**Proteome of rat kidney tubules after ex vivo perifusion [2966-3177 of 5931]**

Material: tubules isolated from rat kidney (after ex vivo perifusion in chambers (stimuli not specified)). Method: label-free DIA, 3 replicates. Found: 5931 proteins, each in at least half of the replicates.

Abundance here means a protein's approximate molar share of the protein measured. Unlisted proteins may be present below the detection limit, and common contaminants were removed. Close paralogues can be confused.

{"symbol": "Selenof", "protein_name": "Selenoprotein F", "abundance (ppm)": 8.4, "seen_in": "3/3"}
{"symbol": "Ubac2", "protein_name": "UBA domain containing 2", "abundance (ppm)": 8.4, "seen_in": "3/3"}
{"symbol": "Stx17", "protein_name": "Syntaxin-17", "abundance (ppm)": 8.4, "seen_in": "3/3"}
{"symbol": "Dmac2", "protein_name": "Distal membrane-arm assembly complex protein 2", "abundance (ppm)": 8.4, "seen_in": "3/3"}
{"symbol": "Mxra8", "protein_name": "Matrix remodeling-associated protein 8", "abundance (ppm)": 8.4, "seen_in": "3/3"}
{"symbol": "Tbcd", "protein_name": "Tubulin-specific chaperone D", "abundance (ppm)": 8.4, "seen_in": "3/3"}
{"symbol": "Rbbp4-ps2", "protein_name": "RB binding protein 4, chromatin remodeling factor, pseudogene 2", "abundance (ppm)": 8.4, "seen_in": "3/3"}
{"symbol": "Marchf5", "protein_name": "E3 ubiquitin-protein ligase MARCHF5", "abundance (ppm)": 8.4, "seen_in": "3/3"}
{"symbol": "P4ha1", "protein_name": "Prolyl 4-hydroxylase subunit alpha-1", "abundance (ppm)": 8.3, "seen_in": "3/3"}
{"symbol": "Sltm", "protein_name": "SAFB-like, transcription modulator", "abundance (ppm)": 8.3, "seen_in": "3/3"}
{"symbol": "Phyhd1", "protein_name": "Phytanoyl-CoA dioxygenase domain-containing protein 1", "abundance (ppm)": 8.3, "seen_in": "3/3"}
{"symbol": "Diaph1", "protein_name": "Protein diaphanous homolog 1", "abundance (ppm)": 8.3, "seen_in": "3/3"}
{"symbol": "Rnls", "protein_name": "Renalase", "abundance (ppm)": 8.3, "seen_in": "3/3"}
{"symbol": "Fut8", "protein_name": "Alpha-(1,6)-fucosyltransferase", "abundance (ppm)": 8.3, "seen_in": "3/3"}
{"symbol": "Snx13", "protein_name": "Sorting nexin 13", "abundance (ppm)": 8.3, "seen_in": "3/3"}
{"symbol": "Mybbp1a", "protein_name": "Myb-binding protein 1A", "abundance (ppm)": 8.3, "seen_in": "3/3"}
{"symbol": "Homer3", "protein_name": "Homer protein homolog 3", "abundance (ppm)": 8.3, "seen_in": "3/3"}
{"symbol": "Xrcc6", "protein_name": "X-ray repair cross complementing 6", "abundance (ppm)": 8.2, "seen_in": "3/3"}
{"symbol": "Gripap1", "protein_name": "GRIP1-associated protein 1", "abundance (ppm)": 8.2, "seen_in": "3/3"}
{"symbol": "Tapt1", "protein_name": "Transmembrane anterior posterior transformation 1", "abundance (ppm)": 8.2, "seen_in": "3/3"}
{"symbol": "Slc38a3", "protein_name": "Sodium-coupled neutral amino acid transporter 3", "abundance (ppm)": 8.2, "seen_in": "3/3"}
{"symbol": "Nhlrc3", "protein_name": "NHL repeat containing 3", "abundance (ppm)": 8.2, "seen_in": "3/3"}
{"symbol": "Slc44a2", "protein_name": "Choline transporter-like protein 2", "abundance (ppm)": 8.2, "seen_in": "3/3"}
{"symbol": "Cd1d", "protein_name": "Antigen-presenting glycoprotein CD1d", "abundance (ppm)": 8.2, "seen_in": "3/3"}
{"symbol": "Brox", "protein_name": "BRO1 domain-containing protein BROX", "abundance (ppm)": 8.2, "seen_in": "3/3"}
{"symbol": "Rnf5", "protein_name": "E3 ubiquitin-protein ligase RNF5", "abundance (ppm)": 8.2, "seen_in": "3/3"}
{"symbol": "Pqbp1", "protein_name": "Polyglutamine-binding protein 1", "abundance (ppm)": 8.2, "seen_in": "3/3"}
{"symbol": "Xrn2", "protein_name": "5'-3' exoribonuclease", "abundance (ppm)": 8.2, "seen_in": "3/3"}
{"symbol": "Tns3", "protein_name": "Tensin 3", "abundance (ppm)": 8.2, "seen_in": "3/3"}
{"symbol": "Sirt3", "protein_name": "Sirtuin 3", "abundance (ppm)": 8.2, "seen_in": "3/3"}
{"symbol": "Glb1l2", "protein_name": "Beta-galactosidase", "abundance (ppm)": 8.2, "seen_in": "3/3"}
{"symbol": "Alox12", "protein_name": "Polyunsaturated fatty acid lipoxygenase ALOX12", "abundance (ppm)": 8.2, "seen_in": "2/3"}
{"symbol": "Abhd14a", "protein_name": "Protein ABHD14A", "abundance (ppm)": 8.2, "seen_in": "3/3"}
{"symbol": "Trappc1", "protein_name": "Trafficking protein particle complex subunit 1", "abundance (ppm)": 8.1, "seen_in": "3/3"}
{"symbol": "Srsf9", "protein_name": "Serine/arginine-rich splicing factor 9", "abundance (ppm)": 8.1, "seen_in": "3/3"}
{"symbol": "Hbs1l", "protein_name": "HBS1-like protein", "abundance (ppm)": 8.1, "seen_in": "3/3"}
{"symbol": "Yy1", "protein_name": "Transcription factor YY1", "abundance (ppm)": 8.1, "seen_in": "3/3"}
{"symbol": "Nup54", "protein_name": "Nuclear pore complex protein Nup54", "abundance (ppm)": 8.1, "seen_in": "3/3"}
{"symbol": "Nme6", "protein_name": "Nucleoside diphosphate kinase 6", "abundance (ppm)": 8.1, "seen_in": "3/3"}
{"symbol": "Dtd1", "protein_name": "D-aminoacyl-tRNA deacylase", "abundance (ppm)": 8.1, "seen_in": "3/3"}
{"symbol": "Custos", "protein_name": "Protein CUSTOS", "abundance (ppm)": 8, "seen_in": "3/3"}
{"symbol": "Vps13c", "protein_name": "Vacuolar protein sorting 13 homolog C", "abundance (ppm)": 8, "seen_in": "3/3"}
{"symbol": "Phldb2", "protein_name": "Pleckstrin homology-like domain, family B, member 2", "abundance (ppm)": 8, "seen_in": "3/3"}
{"symbol": "Rab13", "protein_name": "Ras-related protein Rab-13", "abundance (ppm)": 8, "seen_in": "3/3"}
{"symbol": "Card19", "protein_name": "Caspase recruitment domain family, member 19", "abundance (ppm)": 8, "seen_in": "3/3"}
{"symbol": "Atg4b", "protein_name": "Cysteine protease ATG4B", "abundance (ppm)": 8, "seen_in": "2/3"}
{"symbol": "Rbm3", "protein_name": "RNA-binding protein 3", "abundance (ppm)": 8, "seen_in": "3/3"}
{"symbol": "Ptp4a1", "protein_name": "Protein tyrosine phosphatase type IVA 1", "abundance (ppm)": 8, "seen_in": "3/3"}
{"symbol": "Ubfd1", "protein_name": "Ubiquitin family domain containing 1", "abundance (ppm)": 8, "seen_in": "3/3"}
{"symbol": "Cops6", "protein_name": "COP9 signalosome complex subunit 6", "abundance (ppm)": 8, "seen_in": "3/3"}
{"symbol": "Niban1", "protein_name": "Protein Niban 1", "abundance (ppm)": 8, "seen_in": "3/3"}
{"symbol": "Galc", "protein_name": "Galactocerebrosidase", "abundance (ppm)": 7.9, "seen_in": "3/3"}
{"symbol": "Slc25a26", "protein_name": "Mitochondrial S-adenosylmethionine carrier protein", "abundance (ppm)": 7.9, "seen_in": "3/3"}
{"symbol": "Hmbs", "protein_name": "Porphobilinogen deaminase", "abundance (ppm)": 7.9, "seen_in": "3/3"}
{"symbol": "Scrn3", "protein_name": "Secernin 3", "abundance (ppm)": 7.9, "seen_in": "3/3"}
{"symbol": "Nudt16l1", "protein_name": "Nudix hydrolase 16 like 1", "abundance (ppm)": 7.9, "seen_in": "3/3"}
{"symbol": "Commd8", "protein_name": "COMM domain containing 8", "abundance (ppm)": 7.9, "seen_in": "3/3"}
{"symbol": "Usf1", "protein_name": "Thiosulfate sulfurtransferase like domain containing 1", "abundance (ppm)": 7.9, "seen_in": "3/3"}
{"symbol": "Map2k4", "protein_name": "mitogen-activated protein kinase kinase", "abundance (ppm)": 7.9, "seen_in": "3/3"}
{"symbol": "Tmem176b", "protein_name": "Transmembrane protein 176B", "abundance (ppm)": 7.9, "seen_in": "3/3"}
{"symbol": "Fdps", "protein_name": "Farnesyl pyrophosphate synthase", "abundance (ppm)": 7.9, "seen_in": "3/3"}
{"symbol": "Ube2g2", "protein_name": "E2 ubiquitin-conjugating enzyme", "abundance (ppm)": 7.8, "seen_in": "2/3"}
{"symbol": "Aamp", "protein_name": "Angio-associated, migratory cell protein", "abundance (ppm)": 7.8, "seen_in": "3/3"}
{"symbol": "Scrn2", "protein_name": "Secernin-2", "abundance (ppm)": 7.8, "seen_in": "3/3"}
{"symbol": "Dera", "protein_name": "deoxyribose-phosphate aldolase", "abundance (ppm)": 7.8, "seen_in": "3/3"}
{"symbol": "Sptbn2", "protein_name": "Spectrin beta chain, non-erythrocytic 2", "abundance (ppm)": 7.8, "seen_in": "3/3"}
{"symbol": "Ptrhd1", "protein_name": "peptidyl-tRNA hydrolase", "abundance (ppm)": 7.8, "seen_in": "3/3"}
{"symbol": "Clec2d11", "protein_name": "C-type lectin domain family 2 member D11", "abundance (ppm)": 7.8, "seen_in": "3/3"}
{"symbol": "Llgl2", "protein_name": "LLGL scribble cell polarity complex component 2", "abundance (ppm)": 7.8, "seen_in": "3/3"}
{"symbol": "Tsr2", "protein_name": "Pre-rRNA-processing protein TSR2 homolog", "abundance (ppm)": 7.8, "seen_in": "3/3"}
{"symbol": "Arhgap25", "protein_name": "Rho GTPase activating protein 25", "abundance (ppm)": 7.8, "seen_in": "3/3"}
{"symbol": "Coq10a", "protein_name": "Coenzyme Q10A", "abundance (ppm)": 7.8, "seen_in": "3/3"}
{"symbol": "Rab25", "protein_name": "Ras-related protein Rab-25", "abundance (ppm)": 7.8, "seen_in": "3/3"}
{"symbol": "Cmpk2", "protein_name": "Cytidine/uridine monophosphate kinase 2", "abundance (ppm)": 7.7, "seen_in": "3/3"}
{"symbol": "Ccny", "protein_name": "Cyclin Y", "abundance (ppm)": 7.7, "seen_in": "3/3"}
{"symbol": "Eny2", "protein_name": "Transcription and mRNA export factor ENY2", "abundance (ppm)": 7.7, "seen_in": "3/3"}
{"symbol": "Ppp1r9b", "protein_name": "Neurabin-2", "abundance (ppm)": 7.7, "seen_in": "3/3"}
{"symbol": "RT1-Da", "protein_name": "Histocompatibility 2, class II antigen E alpha", "abundance (ppm)": 7.7, "seen_in": "3/3"}
{"symbol": "Yif1b", "protein_name": "Protein YIF1B", "abundance (ppm)": 7.7, "seen_in": "3/3"}
{"symbol": "Tmem201", "protein_name": "Transmembrane protein 201", "abundance (ppm)": 7.7, "seen_in": "3/3"}
{"symbol": "Inpp1", "protein_name": "inositol-1,4-bisphosphate 1-phosphatase", "abundance (ppm)": 7.7, "seen_in": "3/3"}
{"symbol": "Poglut3", "protein_name": "Protein O-glucosyltransferase 3", "abundance (ppm)": 7.7, "seen_in": "3/3"}
{"symbol": "Scyl2", "protein_name": "SCY1 like pseudokinase 2", "abundance (ppm)": 7.7, "seen_in": "3/3"}
{"symbol": "Agk", "protein_name": "Acylglycerol kinase, mitochondrial", "abundance (ppm)": 7.7, "seen_in": "3/3"}
{"symbol": "Col4a5", "protein_name": "Collagen type IV alpha 5 chain", "abundance (ppm)": 7.7, "seen_in": "3/3"}
{"symbol": "Fcho2", "protein_name": "F-BAR domain only protein 2", "abundance (ppm)": 7.7, "seen_in": "3/3"}
{"symbol": "Hip1", "protein_name": "Huntingtin interacting protein 1", "abundance (ppm)": 7.6, "seen_in": "3/3"}
{"symbol": "Bag2", "protein_name": "BAG cochaperone 2", "abundance (ppm)": 7.6, "seen_in": "3/3"}
{"symbol": "Pex1", "protein_name": "Peroxisomal ATPase PEX1", "abundance (ppm)": 7.6, "seen_in": "3/3"}
{"symbol": "Rad50", "protein_name": "DNA repair protein RAD50", "abundance (ppm)": 7.6, "seen_in": "3/3"}
{"symbol": "Parp3", "protein_name": "", "abundance (ppm)": 7.6, "seen_in": "3/3"}
{"symbol": "C1h11orf58", "protein_name": "Small acidic protein", "abundance (ppm)": 7.6, "seen_in": "3/3"}
{"symbol": "Shtn1", "protein_name": "Shootin-1", "abundance (ppm)": 7.6, "seen_in": "3/3"}
{"symbol": "Pabpn1", "protein_name": "Poly(A) binding protein, nuclear 1", "abundance (ppm)": 7.6, "seen_in": "3/3"}
{"symbol": "Rabggta", "protein_name": "Geranylgeranyl transferase type-2 subunit alpha", "abundance (ppm)": 7.6, "seen_in": "3/3"}
{"symbol": "Strn3", "protein_name": "Striatin-3", "abundance (ppm)": 7.6, "seen_in": "3/3"}
{"symbol": "Top3b", "protein_name": "DNA topoisomerase", "abundance (ppm)": 7.6, "seen_in": "3/3"}
{"symbol": "Vkorc1l1", "protein_name": "Vitamin K epoxide reductase complex subunit 1-like protein 1", "abundance (ppm)": 7.5, "seen_in": "3/3"}
{"symbol": "Gatd1", "protein_name": "Glutamine amidotransferase-like class 1 domain-containing protein 1", "abundance (ppm)": 7.5, "seen_in": "3/3"}
{"symbol": "Lyrm9", "protein_name": "LYR motif-containing protein 9", "abundance (ppm)": 7.5, "seen_in": "3/3"}
{"symbol": "Abcb6", "protein_name": "ATP-binding cassette sub-family B member 6", "abundance (ppm)": 7.5, "seen_in": "3/3"}
{"symbol": "Ggta1", "protein_name": "N-acetyllactosaminide alpha-1,3-galactosyltransferase", "abundance (ppm)": 7.5, "seen_in": "3/3"}
{"symbol": "Eng", "protein_name": "Endoglin", "abundance (ppm)": 7.5, "seen_in": "3/3"}
{"symbol": "Pld3", "protein_name": "5'-3' exonuclease PLD3", "abundance (ppm)": 7.5, "seen_in": "3/3"}
{"symbol": "Snx7", "protein_name": "Sorting nexin 7", "abundance (ppm)": 7.5, "seen_in": "3/3"}
{"symbol": "Prkaa1", "protein_name": "5'-AMP-activated protein kinase catalytic subunit alpha-1", "abundance (ppm)": 7.5, "seen_in": "3/3"}
{"symbol": "Serinc1", "protein_name": "Serine incorporator 1", "abundance (ppm)": 7.5, "seen_in": "3/3"}
{"symbol": "Cul4a", "protein_name": "Cullin 4A", "abundance (ppm)": 7.5, "seen_in": "3/3"}
{"symbol": "Arfgef2", "protein_name": "Brefeldin A-inhibited guanine nucleotide-exchange protein 2", "abundance (ppm)": 7.5, "seen_in": "3/3"}
{"symbol": "Cyb5r2", "protein_name": "NADH-cytochrome b5 reductase 2", "abundance (ppm)": 7.4, "seen_in": "3/3"}
{"symbol": "Papss1", "protein_name": "3'-phosphoadenosine 5'-phosphosulfate synthase 1", "abundance (ppm)": 7.4, "seen_in": "3/3"}
{"symbol": "Arfgap3", "protein_name": "ADP-ribosylation factor GTPase-activating protein 3", "abundance (ppm)": 7.4, "seen_in": "3/3"}
{"symbol": "Miga2", "protein_name": "Mitoguardin 2", "abundance (ppm)": 7.4, "seen_in": "3/3"}
{"symbol": "Vps11", "protein_name": "Vacuolar protein sorting-associated protein 11 homolog", "abundance (ppm)": 7.4, "seen_in": "3/3"}
{"symbol": "Ttc7b", "protein_name": "Tetratricopeptide repeat domain 7B", "abundance (ppm)": 7.4, "seen_in": "3/3"}
{"symbol": "Tm9sf1", "protein_name": "Transmembrane 9 superfamily member 1", "abundance (ppm)": 7.4, "seen_in": "3/3"}
{"symbol": "Jam3", "protein_name": "Junctional adhesion molecule C", "abundance (ppm)": 7.4, "seen_in": "3/3"}
{"symbol": "Arhgap17", "protein_name": "Rho GTPase-activating protein 17", "abundance (ppm)": 7.4, "seen_in": "3/3"}
{"symbol": "Nsdhl", "protein_name": "Sterol-4-alpha-carboxylate 3-dehydrogenase, decarboxylating", "abundance (ppm)": 7.4, "seen_in": "3/3"}
{"symbol": "Paxx", "protein_name": "PAXX, non-homologous end joining factor", "abundance (ppm)": 7.4, "seen_in": "3/3"}
{"symbol": "Sumf1", "protein_name": "Sulfatase modifying factor 1", "abundance (ppm)": 7.4, "seen_in": "3/3"}
{"symbol": "Pptc7", "protein_name": "Protein phosphatase", "abundance (ppm)": 7.4, "seen_in": "3/3"}
{"symbol": "Sart1", "protein_name": "U4/U6.U5 tri-snRNP-associated protein 1", "abundance (ppm)": 7.4, "seen_in": "3/3"}
{"symbol": "Mrps9", "protein_name": "Mitochondrial ribosomal protein S9", "abundance (ppm)": 7.4, "seen_in": "3/3"}
{"symbol": "Gpat3", "protein_name": "Glycerol-3-phosphate acyltransferase 3", "abundance (ppm)": 7.3, "seen_in": "3/3"}
{"symbol": "Ocln", "protein_name": "Occludin", "abundance (ppm)": 7.3, "seen_in": "3/3"}
{"symbol": "Smap2", "protein_name": "Small ArfGAP2", "abundance (ppm)": 7.3, "seen_in": "3/3"}
{"symbol": "Ddx21", "protein_name": "Nucleolar RNA helicase 2", "abundance (ppm)": 7.3, "seen_in": "3/3"}
{"symbol": "ENSRNOG00000067246", "protein_name": "RRM domain-containing protein", "abundance (ppm)": 7.3, "seen_in": "3/3"}
{"symbol": "Polr2b", "protein_name": "DNA-directed RNA polymerase subunit beta", "abundance (ppm)": 7.3, "seen_in": "3/3"}
{"symbol": "Supt16h", "protein_name": "FACT complex subunit", "abundance (ppm)": 7.3, "seen_in": "3/3"}
{"symbol": "Rfk", "protein_name": "riboflavin kinase", "abundance (ppm)": 7.3, "seen_in": "3/3"}
{"symbol": "Vps16", "protein_name": "Vacuolar protein sorting-associated protein 16 homolog", "abundance (ppm)": 7.3, "seen_in": "3/3"}
{"symbol": "Mtif3", "protein_name": "Mitochondrial translational initiation factor 3", "abundance (ppm)": 7.3, "seen_in": "3/3"}
{"symbol": "Rab33b", "protein_name": "RAB33B, member RAS oncogene family", "abundance (ppm)": 7.3, "seen_in": "3/3"}
{"symbol": "Lzic", "protein_name": "Protein LZIC", "abundance (ppm)": 7.3, "seen_in": "3/3"}
{"symbol": "Slc16a10", "protein_name": "Monocarboxylate transporter 10", "abundance (ppm)": 7.3, "seen_in": "3/3"}
{"symbol": "Pex6", "protein_name": "Peroxisomal ATPase PEX6", "abundance (ppm)": 7.3, "seen_in": "3/3"}
{"symbol": "Rapgef3", "protein_name": "Rap guanine nucleotide exchange factor 3", "abundance (ppm)": 7.3, "seen_in": "3/3"}
{"symbol": "Vmac", "protein_name": "Vimentin-type intermediate filament-associated coiled-coil protein", "abundance (ppm)": 7.3, "seen_in": "3/3"}
{"symbol": "Jmjd8", "protein_name": "JmjC domain-containing protein 8", "abundance (ppm)": 7.3, "seen_in": "3/3"}
{"symbol": "Tcerg1", "protein_name": "Transcription elongation regulator 1", "abundance (ppm)": 7.3, "seen_in": "3/3"}
{"symbol": "Rig1", "protein_name": "RNA helicase", "abundance (ppm)": 7.2, "seen_in": "3/3"}
{"symbol": "Kif13b", "protein_name": "Kinesin family member 13B", "abundance (ppm)": 7.2, "seen_in": "3/3"}
{"symbol": "Nedd4l", "protein_name": "HECT-type E3 ubiquitin transferase", "abundance (ppm)": 7.2, "seen_in": "3/3"}
{"symbol": "Thap4", "protein_name": "Peroxynitrite isomerase THAP4", "abundance (ppm)": 7.2, "seen_in": "3/3"}
{"symbol": "Gyg1", "protein_name": "Glycogenin-1", "abundance (ppm)": 7.2, "seen_in": "3/3"}
{"symbol": "Golgb1", "protein_name": "Golgin B1", "abundance (ppm)": 7.2, "seen_in": "3/3"}
{"symbol": "Cfhr1", "protein_name": "Complement factor H-related 1", "abundance (ppm)": 7.2, "seen_in": "3/3"}
{"symbol": "Ppm1g", "protein_name": "Protein phosphatase 1G", "abundance (ppm)": 7.2, "seen_in": "3/3"}
{"symbol": "Washc2", "protein_name": "WASH complex subunit 2", "abundance (ppm)": 7.2, "seen_in": "3/3"}
{"symbol": "Hnrnpa0", "protein_name": "Heterogeneous nuclear ribonucleoprotein A0", "abundance (ppm)": 7.2, "seen_in": "3/3"}
{"symbol": "Nup37", "protein_name": "Nucleoporin 37", "abundance (ppm)": 7.2, "seen_in": "3/3"}
{"symbol": "Exoc6", "protein_name": "Exocyst complex component 6", "abundance (ppm)": 7.2, "seen_in": "3/3"}
{"symbol": "Pofut1", "protein_name": "GDP-fucose protein O-fucosyltransferase 1", "abundance (ppm)": 7.2, "seen_in": "3/3"}
{"symbol": "Vps28", "protein_name": "Vacuolar protein sorting-associated protein 28 homolog", "abundance (ppm)": 7.2, "seen_in": "3/3"}
{"symbol": "Ppp6r3", "protein_name": "Protein phosphatase 6, regulatory subunit 3", "abundance (ppm)": 7.2, "seen_in": "3/3"}
{"symbol": "Gak", "protein_name": "Cyclin-G-associated kinase", "abundance (ppm)": 7.2, "seen_in": "3/3"}
{"symbol": "Limch1", "protein_name": "LIM and calponin homology domains 1", "abundance (ppm)": 7.2, "seen_in": "3/3"}
{"symbol": "Bcl2l13", "protein_name": "Bcl2-like 13", "abundance (ppm)": 7.1, "seen_in": "3/3"}
{"symbol": "Git1", "protein_name": "ARF GTPase-activating protein GIT1", "abundance (ppm)": 7.1, "seen_in": "3/3"}
{"symbol": "Samhd1", "protein_name": "Deoxynucleoside triphosphate triphosphohydrolase SAMHD1", "abundance (ppm)": 7.1, "seen_in": "3/3"}
{"symbol": "Caskin2", "protein_name": "Cask-interacting protein 2", "abundance (ppm)": 7.1, "seen_in": "3/3"}
{"symbol": "Wdr20", "protein_name": "WD repeat domain 20", "abundance (ppm)": 7.1, "seen_in": "3/3"}
{"symbol": "Adck1", "protein_name": "AarF domain-containing protein kinase 1", "abundance (ppm)": 7.1, "seen_in": "3/3"}
{"symbol": "Naca", "protein_name": "Nascent polypeptide associated complex subunit alpha", "abundance (ppm)": 7.1, "seen_in": "3/3"}
{"symbol": "Lims1", "protein_name": "LIM and senescent cell antigen-like-containing domain protein", "abundance (ppm)": 7.1, "seen_in": "3/3"}
{"symbol": "Uck1", "protein_name": "Uridine-cytidine kinase", "abundance (ppm)": 7.1, "seen_in": "3/3"}
{"symbol": "Vangl1", "protein_name": "Vang-like protein", "abundance (ppm)": 7.1, "seen_in": "3/3"}
{"symbol": "Ndufaf5", "protein_name": "Arginine-hydroxylase NDUFAF5, mitochondrial", "abundance (ppm)": 7, "seen_in": "3/3"}
{"symbol": "Mmab", "protein_name": "Metabolism of cobalamin associated B", "abundance (ppm)": 7, "seen_in": "3/3"}
{"symbol": "Tubg1", "protein_name": "Tubulin gamma-1 chain", "abundance (ppm)": 7, "seen_in": "3/3"}
{"symbol": "Cyp2t1", "protein_name": "Cytochrome P450, family 2, subfamily t, polypeptide 1", "abundance (ppm)": 7, "seen_in": "3/3"}
{"symbol": "Rhbdd1", "protein_name": "Rhomboid-related protein 4", "abundance (ppm)": 7, "seen_in": "3/3"}
{"symbol": "Cdc5l", "protein_name": "Cell division cycle 5-like protein", "abundance (ppm)": 7, "seen_in": "3/3"}
{"symbol": "Inpp5k", "protein_name": "Inositol polyphosphate-5-phosphatase K", "abundance (ppm)": 7, "seen_in": "3/3"}
{"symbol": "Ube2e3", "protein_name": "E2 ubiquitin-conjugating enzyme", "abundance (ppm)": 7, "seen_in": "2/3"}
{"symbol": "Trappc9", "protein_name": "Trafficking protein particle complex subunit 9", "abundance (ppm)": 7, "seen_in": "3/3"}
{"symbol": "Nup210", "protein_name": "Nuclear pore membrane glycoprotein 210", "abundance (ppm)": 7, "seen_in": "3/3"}
{"symbol": "Ppp2r5e", "protein_name": "Serine/threonine-protein phosphatase 2A 56 kDa regulatory subunit", "abundance (ppm)": 7, "seen_in": "3/3"}
{"symbol": "Ano10", "protein_name": "Anoctamin", "abundance (ppm)": 6.9, "seen_in": "3/3"}
{"symbol": "Bag6", "protein_name": "Large proline-rich protein BAG6", "abundance (ppm)": 6.9, "seen_in": "3/3"}
{"symbol": "Tbc1d9b", "protein_name": "TBC1 domain family member 9B", "abundance (ppm)": 6.9, "seen_in": "3/3"}
{"symbol": "ENSRNOG00000064589", "protein_name": "Ig-like domain-containing protein", "abundance (ppm)": 6.9, "seen_in": "3/3"}
{"symbol": "Golm1", "protein_name": "Golgi membrane protein 1", "abundance (ppm)": 6.9, "seen_in": "3/3"}
{"symbol": "Tppp", "protein_name": "Tubulin polymerization-promoting protein", "abundance (ppm)": 6.9, "seen_in": "3/3"}
{"symbol": "Mgat1", "protein_name": "Alpha-1,3-mannosyl-glycoprotein 2-beta-N-acetylglucosaminyltransferase", "abundance (ppm)": 6.9, "seen_in": "3/3"}
{"symbol": "Rabggtb", "protein_name": "Geranylgeranyl transferase type-2 subunit beta", "abundance (ppm)": 6.9, "seen_in": "3/3"}
{"symbol": "Osbpl1a", "protein_name": "Oxysterol-binding protein-related protein 1", "abundance (ppm)": 6.9, "seen_in": "3/3"}
{"symbol": "Lars1", "protein_name": "leucine--tRNA ligase", "abundance (ppm)": 6.9, "seen_in": "3/3"}
{"symbol": "Cdk5rap3", "protein_name": "CDK5 regulatory subunit-associated protein 3", "abundance (ppm)": 6.9, "seen_in": "3/3"}
{"symbol": "Npnt", "protein_name": "Nephronectin", "abundance (ppm)": 6.9, "seen_in": "3/3"}
{"symbol": "Erbin", "protein_name": "Erbb2 interacting protein", "abundance (ppm)": 6.9, "seen_in": "3/3"}
{"symbol": "Kl", "protein_name": "Klotho", "abundance (ppm)": 6.9, "seen_in": "3/3"}
{"symbol": "Pde6d", "protein_name": "Retinal rod rhodopsin-sensitive cGMP 3',5'-cyclic phosphodiesterase subunit delta", "abundance (ppm)": 6.9, "seen_in": "3/3"}
{"symbol": "Isca1", "protein_name": "Iron-sulfur cluster assembly 1 homolog, mitochondrial", "abundance (ppm)": 6.8, "seen_in": "3/3"}
{"symbol": "Aak1", "protein_name": "AP2-associated protein kinase 1", "abundance (ppm)": 6.8, "seen_in": "3/3"}
{"symbol": "Prmt5", "protein_name": "Protein arginine N-methyltransferase 5", "abundance (ppm)": 6.8, "seen_in": "3/3"}
{"symbol": "Atp9a", "protein_name": "Phospholipid-transporting ATPase", "abundance (ppm)": 6.8, "seen_in": "3/3"}
{"symbol": "Slc13a2", "protein_name": "Solute carrier family 13 member 2", "abundance (ppm)": 6.8, "seen_in": "3/3"}
{"symbol": "Dhrsx", "protein_name": "Dehydrogenase/reductase X-linked", "abundance (ppm)": 6.8, "seen_in": "3/3"}
{"symbol": "Mtpap", "protein_name": "Mitochondrial poly(A) polymerase", "abundance (ppm)": 6.8, "seen_in": "3/3"}
{"symbol": "Elp3", "protein_name": "Elongator complex protein 3", "abundance (ppm)": 6.8, "seen_in": "3/3"}
{"symbol": "Ppme1", "protein_name": "Protein phosphatase methylesterase 1", "abundance (ppm)": 6.8, "seen_in": "3/3"}
{"symbol": "Dram2", "protein_name": "DNA damage-regulated autophagy modulator protein 2", "abundance (ppm)": 6.8, "seen_in": "3/3"}
{"symbol": "Crocc", "protein_name": "Ciliary rootlet coiled-coil, rootletin", "abundance (ppm)": 6.8, "seen_in": "3/3"}
{"symbol": "Txnl4a", "protein_name": "N-terminal amino-acid N(alpha)-acetyltransferase NatA", "abundance (ppm)": 6.8, "seen_in": "3/3"}
{"symbol": "Rprd1b", "protein_name": "Regulation of nuclear pre-mRNA domain-containing protein", "abundance (ppm)": 6.7, "seen_in": "3/3"}
{"symbol": "Usp15", "protein_name": "Ubiquitin carboxyl-terminal hydrolase 15", "abundance (ppm)": 6.7, "seen_in": "3/3"}
{"symbol": "Enpp3", "protein_name": "Ectonucleotide pyrophosphatase/phosphodiesterase family member 3", "abundance (ppm)": 6.7, "seen_in": "3/3"}
{"symbol": "Gid8", "protein_name": "GID complex subunit 8 homolog", "abundance (ppm)": 6.7, "seen_in": "3/3"}
{"symbol": "Arvcf", "protein_name": "Splicing regulator ARVCF", "abundance (ppm)": 6.7, "seen_in": "3/3"}